FETUB (Fetuin B), Sus scrofa

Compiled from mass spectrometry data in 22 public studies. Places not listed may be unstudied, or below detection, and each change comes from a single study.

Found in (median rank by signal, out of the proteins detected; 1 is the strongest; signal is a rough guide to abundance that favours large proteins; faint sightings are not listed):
* blood plasma  #53 of 1000 (1 study)
* blood serum  #68 of 320 (1 study)
* breast  #320 of 2200 (1 study)
* cerebrospinal fluid  #210 of 740 (1 study)
* lung  #610 of 4200 (2 studies, 250 to 980)
* longissimus dorsi muscle  #730 of 5100 (1 study)
* liver  #820 of 5600 (1 study)
* right atrium  #900 of 5200 (1 study)
* vocal fold  #600 of 1600 (1 study)
* right ventricle  #1200 of 5000 (1 study)
* left ventricle  #1200 of 5000 (1 study)
* left atrium  #1300 of 5200 (1 study)
* heart  #670 of 1400 (1 study)
* heart left ventricle  #1200 of 3500 (1 study)
* distal colon  #1200 of 3200 (1 study)
* lung  #1100 of 2800 (2 studies, 650 to 1600)
* skeletal muscle  #1300 of 3000 (1 study)
* fermented sausage (Sus scrofa with Lactococcus lactis)  #1100 of 1900 (1 study)
* proximal colon  #1900 of 3500 (1 study)
* stomach pylorus  #1900 of 3000 (1 study)
* duodenum  #2100 of 3500 (1 study)
* lung upper lobe  #2000 of 2900 (1 study)
* pancreas  #3200 of 6500 (2 studies, 1900 to 4400)

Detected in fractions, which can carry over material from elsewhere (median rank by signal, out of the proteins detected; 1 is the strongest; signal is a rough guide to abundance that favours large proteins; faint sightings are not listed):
* blood serum, depleted of abundant proteins  #57 of 390 (1 study)
* breast, decellularized extracellular matrix  #100 of 1300 (1 study)
* blood plasma, depleted of abundant proteins  #120 of 1100 (1 study)

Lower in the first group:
* longissimus dorsi muscle of large-body Lijiang pigs; 6 months vs 0 months old, large-body Lijiang pigs: 5.3x (n=3)
* longissimus dorsi muscle of small-body Lijiang pigs; 6 months vs 0 months old, small-body Lijiang pigs: 2.1x (n=3)
* decellularized extracellular matrix from pig vocal fold vs native vocal fold tissue of pig; decellularized vs native tissue: quantified only in Native vocal fold (n=6)